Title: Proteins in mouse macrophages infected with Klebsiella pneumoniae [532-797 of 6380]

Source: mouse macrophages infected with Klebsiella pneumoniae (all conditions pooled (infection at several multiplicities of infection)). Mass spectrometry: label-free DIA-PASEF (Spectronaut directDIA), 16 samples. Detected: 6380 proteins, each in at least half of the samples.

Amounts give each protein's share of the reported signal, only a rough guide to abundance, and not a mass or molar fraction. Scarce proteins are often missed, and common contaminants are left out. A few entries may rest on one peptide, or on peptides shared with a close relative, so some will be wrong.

Myl12b (Myosin regulatory light chain 12B): 270 ppm; Ugp2 (UTP--glucose-1-phosphate uridylyltransferase): 270 ppm; Khdrbs1 (KH domain-containing, RNA-binding, signal transduction-associated protein 1): 270 ppm; Kars1 (Lysine--tRNA ligase): 270 ppm; Grpel1 (GrpE protein homolog 1, mitochondrial): 270 ppm; Anxa7 (Annexin A7): 270 ppm; Vps4b (Vacuolar protein sorting-associated protein 4B): 270 ppm; Plec (Plectin): 270 ppm; Thop1 (Thimet oligopeptidase): 270 ppm; Hk2 (Hexokinase-2): 270 ppm; Ddx27 (Probable ATP-dependent RNA helicase DDX27): 270 ppm; Rpn2 (Dolichyl-diphosphooligosaccharide--protein glycosyltransferase subunit 2): 270 ppm; Psmc1 (26S proteasome regulatory subunit 4): 270 ppm; Mcm4 (DNA replication licensing factor MCM4): 270 ppm; Fh (Fumarate hydratase, mitochondrial): 270 ppm; Bola2 (BolA-like protein 2): 270 ppm; Arcn1 (Coatomer subunit delta): 270 ppm; Api5 (Apoptosis inhibitor 5): 270 ppm; Hsd17b4 (Peroxisomal multifunctional enzyme type 2): 270 ppm; Idh2 (Isocitrate dehydrogenase [NADP], mitochondrial): 270 ppm; Taldo1 (Transaldolase): 260 ppm; Supt16h (FACT complex subunit SPT16): 260 ppm; Glo1 (Lactoylglutathione lyase): 260 ppm; Nans (N-acetylneuraminate-9-phosphate synthase): 260 ppm; Naa15 (N(alpha)-acetyltransferase 15, NatA auxiliary subunit): 260 ppm; Aldh3a2 (Aldehyde dehydrogenase family 3 member A2): 260 ppm; Aacs (Acetoacetyl-CoA synthetase): 260 ppm; Septin9 (Septin-9): 260 ppm; Bub3 (Mitotic checkpoint protein BUB3): 260 ppm; Bcat2 (Branched-chain-amino-acid aminotransferase, mitochondrial): 260 ppm.
Prdx4 (Peroxiredoxin-4): 260 ppm; Ppib (Peptidyl-prolyl cis-trans isomerase B): 260 ppm; Arl8b (ADP-ribosylation factor-like protein 8B): 260 ppm; Pafah1b1 (Platelet-activating factor acetylhydrolase IB subunit beta): 260 ppm; U2af1 (Splicing factor U2AF 35 kDa subunit): 260 ppm; Ptprc (Receptor-type tyrosine-protein phosphatase C): 260 ppm; Psmd14 (26S proteasome non-ATPase regulatory subunit 14): 260 ppm; Myg1 (MYG1 exonuclease): 250 ppm; Pcna (Proliferating cell nuclear antigen): 250 ppm; Gm45808 (Predicted gene 45808): 250 ppm; Yars1 (Tyrosine--tRNA ligase, cytoplasmic): 250 ppm; Puf60 (Poly(U)-binding-splicing factor PUF60): 250 ppm; Psmc3 (26S proteasome regulatory subunit 6A): 250 ppm; Sod1 (Superoxide dismutase [Cu-Zn]): 250 ppm; Uchl3 (Ubiquitin carboxyl-terminal hydrolase isozyme L3): 250 ppm; Atp6v1h (V-type proton ATPase subunit H): 250 ppm; Upf1 (Regulator of nonsense transcripts 1): 250 ppm; Psmd6 (26S proteasome non-ATPase regulatory subunit 6): 250 ppm; Anxa6 (Annexin A6): 250 ppm; Acot7 (Cytosolic acyl coenzyme A thioester hydrolase): 250 ppm; Emb (Embigin): 250 ppm; Celf2 (CUGBP Elav-like family member 2): 250 ppm; Pdcd6ip (Programmed cell death 6-interacting protein): 250 ppm; Glrx3 (Glutaredoxin-3): 250 ppm; Cdc42 (Cell division control protein 42 homolog): 240 ppm; Snrpa1 (U2 small nuclear ribonucleoprotein A'): 240 ppm; Hadha (Trifunctional enzyme subunit alpha, mitochondrial): 240 ppm; Csde1 (Cold shock domain-containing protein E1): 240 ppm; Adk (Adenosine kinase): 240 ppm; Aifm1 (Apoptosis-inducing factor 1, mitochondrial): 240 ppm.
Uba2 (SUMO-activating enzyme subunit 2): 240 ppm; Vbp1 (Prefoldin subunit 3): 240 ppm; Rpl3l (Large ribosomal subunit protein uL3-like): 240 ppm, detected in 14 of 16; Znf706 (Zinc finger protein 706): 240 ppm; Nono (Non-POU domain-containing octamer-binding protein): 240 ppm; Hsd17b12 (Very-long-chain 3-oxoacyl-CoA reductase): 240 ppm; Atp5pb (ATP synthase peripheral stalk subunit b, mitochondrial): 240 ppm; Adh5 (Alcohol dehydrogenase class-3): 240 ppm; Metap2 (Methionine aminopeptidase 2): 240 ppm; Rpl28 (Large ribosomal subunit protein eL28): 240 ppm; Sf3b2 (Splicing factor 3B subunit 2): 240 ppm; Acadm (Medium-chain specific acyl-CoA dehydrogenase, mitochondrial): 240 ppm; Ap1b1 (AP-1 complex subunit beta-1): 240 ppm; Nt5c (5'(3')-deoxyribonucleotidase, cytosolic type): 240 ppm; Nup214 (Nuclear pore complex protein Nup214): 240 ppm; Smarcc2 (SWI/SNF complex subunit SMARCC2): 240 ppm; Alox12 (Polyunsaturated fatty acid lipoxygenase ALOX12): 240 ppm; Mcm5 (DNA replication licensing factor MCM5): 240 ppm; Fkbp2 (Peptidyl-prolyl cis-trans isomerase FKBP2): 240 ppm; Acadl (Long-chain specific acyl-CoA dehydrogenase, mitochondrial): 240 ppm; Uqcrb (Cytochrome b-c1 complex subunit 7): 240 ppm; Nmt1 (Glycylpeptide N-tetradecanoyltransferase 1): 240 ppm; Adsl (Adenylosuccinate lyase): 230 ppm; Arrb1 (Beta-arrestin-1): 230 ppm; Ddx39b (Spliceosome RNA helicase Ddx39b): 230 ppm; Gls (Glutaminase kidney isoform, mitochondrial): 230 ppm; Wars1 (Tryptophan--tRNA ligase, cytoplasmic): 230 ppm; Shmt1 (Serine hydroxymethyltransferase, cytosolic): 230 ppm; Rps28 (Small ribosomal subunit protein eS28): 230 ppm; Prpf8 (Pre-mRNA-processing-splicing factor 8): 230 ppm.
Mthfd2 (Bifunctional methylenetetrahydrofolate dehydrogenase/cyclohydrolase, mitochondrial): 230 ppm; Eftud2 (116 kDa U5 small nuclear ribonucleoprotein component): 230 ppm; Timm50 (Mitochondrial import inner membrane translocase subunit TIM50): 230 ppm; Mapre1 (Microtubule-associated protein RP/EB family member 1): 230 ppm; Impa1 (Inositol-1-monophosphatase): 230 ppm; Rps27l (Small ribosomal subunit protein eS27-like): 230 ppm; Acaa2 (3-ketoacyl-CoA thiolase, mitochondrial): 230 ppm; Nudc (Nuclear migration protein nudC): 230 ppm; Por (NADPH--cytochrome P450 reductase): 230 ppm; Qars1 (Glutamine--tRNA ligase): 230 ppm; Psmd2 (26S proteasome non-ATPase regulatory subunit 2): 220 ppm; Larp1 (La-related protein 1): 220 ppm; Hal (Histidine ammonia-lyase): 220 ppm; Tcof1 (Treacle protein): 220 ppm; Arhgap1 (Rho GTPase-activating protein 1): 220 ppm; Inpp5d (Phosphatidylinositol 3,4,5-trisphosphate 5-phosphatase 1): 220 ppm; Abcf1 (ATP-binding cassette sub-family F member 1): 220 ppm; Mta2 (Metastasis-associated protein MTA2): 220 ppm; Septin2 (Septin-2): 220 ppm; Vps26a (Vacuolar protein sorting-associated protein 26A): 220 ppm; Uggt1 (UDP-glucose:glycoprotein glucosyltransferase 1): 220 ppm; Gcsh (Glycine cleavage system H protein, mitochondrial): 220 ppm; Fv4 (Retrovirus-related Env polyprotein from Fv-4 locus): 220 ppm; Ssr4 (Translocon-associated protein subunit delta): 220 ppm; Lpcat3 (Lysophospholipid acyltransferase 5): 220 ppm; Eif4g1 (Eukaryotic translation initiation factor 4 gamma 1): 220 ppm; Eif3g (Eukaryotic translation initiation factor 3 subunit G): 220 ppm; Anpep (Aminopeptidase N): 220 ppm; Cars1 (Cysteine--tRNA ligase, cytoplasmic): 220 ppm; Mtco2 (Cytochrome c oxidase subunit 2): 220 ppm.
Cox5b (Cytochrome c oxidase subunit 5B, mitochondrial): 220 ppm; Cd14 (Monocyte differentiation antigen CD14): 220 ppm; Clns1a (Methylosome subunit pICln): 220 ppm; Ddx46 (Probable ATP-dependent RNA helicase DDX46): 220 ppm; Uba1 (Ubiquitin-like modifier-activating enzyme 1): 220 ppm; Acot1 (Acyl-coenzyme A thioesterase 1): 220 ppm; Eif3e (Eukaryotic translation initiation factor 3 subunit E): 220 ppm; Ppm1a (Protein phosphatase 1A): 220 ppm; Atp2a2 (Sarcoplasmic/endoplasmic reticulum calcium ATPase 2): 220 ppm; Erh (Enhancer of rudimentary homolog): 220 ppm; Msr1 (Macrophage scavenger receptor types I and II): 220 ppm; Psmd4 (26S proteasome non-ATPase regulatory subunit 4): 210 ppm; Hadh (Hydroxyacyl-coenzyme A dehydrogenase, mitochondrial): 210 ppm; Rrs1 (Ribosome biogenesis regulatory protein homolog): 210 ppm; Uchl5 (Ubiquitin carboxyl-terminal hydrolase isozyme L5): 210 ppm; Mtatp8 (ATP synthase F(0) complex subunit 8): 210 ppm; Scp2 (Sterol carrier protein 2): 210 ppm; Ndufv1 (NADH dehydrogenase [ubiquinone] flavoprotein 1, mitochondrial): 210 ppm; Rps17 (Small ribosomal subunit protein eS17): 210 ppm; Hm13 (Signal peptide peptidase): 210 ppm; Tpd52 (Tumor protein D52): 210 ppm; Mtrfr (Mitochondrial translation release factor in rescue): 210 ppm; Lamtor4 (Ragulator complex protein LAMTOR4): 210 ppm; Rpl7l1 (Large ribosomal subunit protein uL30-like 1): 210 ppm; Xpnpep1 (Xaa-Pro aminopeptidase 1): 210 ppm; Srrm2 (Serine/arginine repetitive matrix protein 2): 210 ppm; Vasp (Vasodilator-stimulated phosphoprotein): 210 ppm; Ppp1r7 (Protein phosphatase 1 regulatory subunit 7): 210 ppm; Ganab (Neutral alpha-glucosidase AB): 210 ppm; Tnpo1 (Transportin-1): 210 ppm.
Msn (Moesin): 210 ppm; Cyfip1 (Cytoplasmic FMR1-interacting protein 1): 210 ppm; Ctps1 (CTP synthase 1): 210 ppm; Dnmt1 (DNA (cytosine-5)-methyltransferase 1): 210 ppm; Prmt1 (Protein arginine N-methyltransferase 1): 210 ppm; Gart (Trifunctional purine biosynthetic protein adenosine-3): 200 ppm; Mpeg1 (Macrophage-expressed gene 1 protein): 200 ppm; Map1s (Microtubule-associated protein 1S): 200 ppm; Tcea1 (Transcription elongation factor A protein 1): 200 ppm; Gusb (Beta-glucuronidase): 200 ppm; Bop1 (Ribosome biogenesis protein BOP1): 200 ppm; Nap1l4 (Nucleosome assembly protein 1-like 4): 200 ppm; Pgm1 (Phosphoglucomutase-1): 200 ppm; Rab18 (Ras-related protein Rab-18): 200 ppm; Rcc1 (Regulator of chromosome condensation): 200 ppm; Gfm1 (Elongation factor G, mitochondrial): 200 ppm; Mtdh (Protein LYRIC): 200 ppm; S100a4 (Protein S100-A4): 200 ppm; Copg1 (Coatomer subunit gamma-1): 200 ppm; Psmd1 (26S proteasome non-ATPase regulatory subunit 1): 200 ppm; Otub1 (Ubiquitin thioesterase OTUB1): 200 ppm; Psmd5 (26S proteasome non-ATPase regulatory subunit 5): 200 ppm; Tpt1 (Translationally-controlled tumor protein): 200 ppm; Itgb2 (Integrin beta-2): 200 ppm; C1qbp (Complement component 1 Q subcomponent-binding protein, mitochondrial): 200 ppm; Tpr (Nucleoprotein TPR): 200 ppm; Cdc5l (Cell division cycle 5-like protein): 200 ppm; Zc3h11a (Zinc finger CCCH domain-containing protein 11A): 200 ppm; Ncf1 (Neutrophil cytosol factor 1): 200 ppm; Nsa2 (Ribosome biogenesis protein NSA2 homolog): 200 ppm.
Snx3 (Sorting nexin-3): 200 ppm; Capza1 (F-actin-capping protein subunit alpha): 200 ppm; Psme3 (Proteasome activator complex subunit 3): 200 ppm; Cat (Catalase): 200 ppm; Immt (MICOS complex subunit Mic60): 200 ppm; Sec31a (Protein transport protein Sec31A): 200 ppm; Ap2a1 (AP-2 complex subunit alpha-1): 200 ppm; Mydgf (Myeloid-derived growth factor): 200 ppm; Or8k35 (Olfactory receptor): 200 ppm; Psmd3 (26S proteasome non-ATPase regulatory subunit 3): 200 ppm; Eif3j1 (Eukaryotic translation initiation factor 3 subunit J-A): 200 ppm; Sgta (Small glutamine-rich tetratricopeptide repeat-containing protein alpha): 200 ppm; Rps26 (Small ribosomal subunit protein eS26): 200 ppm; Samhd1 (Deoxynucleoside triphosphate triphosphohydrolase SAMHD1): 200 ppm; Ybx1 (Y-box-binding protein 1): 200 ppm; Prkcsh (Glucosidase 2 subunit beta): 190 ppm; Rab2a (Ras-related protein Rab-2A): 190 ppm; Tpd52l2 (Tumor protein D54): 190 ppm; Snrpd2 (Small nuclear ribonucleoprotein Sm D2): 190 ppm; Mcm6 (DNA replication licensing factor MCM6): 190 ppm; Dld (Dihydrolipoyl dehydrogenase, mitochondrial): 190 ppm; Pfkl (ATP-dependent 6-phosphofructokinase, liver type): 190 ppm; Umps (Uridine 5'-monophosphate synthase): 190 ppm; Kif5b (Kinesin-1 heavy chain): 190 ppm; Atp5mg (ATP synthase F(0) complex subunit g, mitochondrial): 190 ppm; Prpf6 (Pre-mRNA-processing factor 6): 190 ppm; Acsl4 (Long-chain-fatty-acid--CoA ligase 4): 190 ppm; Gtf2i (General transcription factor II-I): 190 ppm; Tmed10 (Transmembrane emp24 domain-containing protein 10): 190 ppm; Lyz2 (Lysozyme C-2): 190 ppm.
Top1 (DNA topoisomerase 1): 190 ppm; Pitrm1 (Presequence protease, mitochondrial): 190 ppm; Eif5 (Eukaryotic translation initiation factor 5): 190 ppm; Snrnp200 (U5 small nuclear ribonucleoprotein 200 kDa helicase): 190 ppm; Samm50 (Sorting and assembly machinery component 50 homolog): 190 ppm; Uqcrc2 (Cytochrome b-c1 complex subunit 2, mitochondrial): 190 ppm; Smc2 (Structural maintenance of chromosomes protein 2): 190 ppm; Psmd7 (26S proteasome non-ATPase regulatory subunit 7): 190 ppm; Arrb2 (Beta-arrestin-2): 190 ppm; Mogs (Mannosyl-oligosaccharide glucosidase): 190 ppm; Mtrex (Exosome RNA helicase MTR4): 190 ppm; Gnaq (Guanine nucleotide-binding protein G(q) subunit alpha): 190 ppm; Nceh1 (Neutral cholesterol ester hydrolase 1): 190 ppm; Manf (Mesencephalic astrocyte-derived neurotrophic factor): 190 ppm; Hk3 (Hexokinase-3): 190 ppm; Acp1 (Low molecular weight phosphotyrosine protein phosphatase): 190 ppm; Tmsb4x (Thymosin beta-4): 180 ppm; Far1 (Fatty acyl-CoA reductase 1): 180 ppm; Dnpep (Aspartyl aminopeptidase): 180 ppm; Lap3 (Cytosol aminopeptidase): 180 ppm; Rab14 (Ras-related protein Rab-14): 180 ppm; Plcg2 (1-phosphatidylinositol 4,5-bisphosphate phosphodiesterase gamma-2): 180 ppm; Ncf4 (Neutrophil cytosol factor 4): 180 ppm; Pdxdc1 (Pyridoxal-dependent decarboxylase domain-containing protein 1): 180 ppm; Sf1 (Splicing factor 1): 180 ppm; Rbm39 (RNA-binding protein 39): 180 ppm; Pfas (Phosphoribosylformylglycinamidine synthase): 180 ppm; Supt5h (Transcription elongation factor SPT5): 180 ppm; Fubp3 (Far upstream element (FUSE) binding protein 3): 180 ppm; Gmps (GMP synthase [glutamine-hydrolyzing]): 180 ppm.
Lgals1 (Galectin-1): 180 ppm; Ap1m1 (AP-1 complex subunit mu-1): 180 ppm; Glod4 (Glyoxalase domain-containing protein 4): 180 ppm; Pdhb (Pyruvate dehydrogenase E1 component subunit beta, mitochondrial): 180 ppm; Ugt1a7 (UDP-glucuronosyltransferase 1A7): 180 ppm; Csk (Tyrosine-protein kinase CSK): 180 ppm; Gtpbp4 (GTP-binding protein 4): 180 ppm; Pygb (Glycogen phosphorylase, brain form): 180 ppm; Arhgef7 (Rho guanine nucleotide exchange factor 7): 180 ppm; Tmod3 (Tropomodulin-3): 180 ppm; Ostf1 (Osteoclast-stimulating factor 1): 180 ppm; Pdia4 (Protein disulfide-isomerase A4): 180 ppm; Rab22a (Ras-related protein Rab-22A): 180 ppm; Drg1 (Developmentally-regulated GTP-binding protein 1): 180 ppm; Eif3m (Eukaryotic translation initiation factor 3 subunit M): 180 ppm; Rbp3 (Retinol-binding protein 3): 180 ppm; Elmo1 (Engulfment and cell motility protein 1): 180 ppm; Lsm3 (U6 snRNA-associated Sm-like protein LSm3): 180 ppm; Slc1a5 (Amino acid transporter): 180 ppm; Pdcd11 (Protein RRP5 homolog): 180 ppm; Pabpn1 (Polyadenylate-binding protein 2): 170 ppm; Gns (N-acetylglucosamine-6-sulfatase): 170 ppm; Npepps (Puromycin-sensitive aminopeptidase): 170 ppm; Creg1 (Protein CREG1): 170 ppm; Tpm4 (Tropomyosin alpha-4 chain): 170 ppm; Camk1 (Calcium/calmodulin-dependent protein kinase type 1): 170 ppm.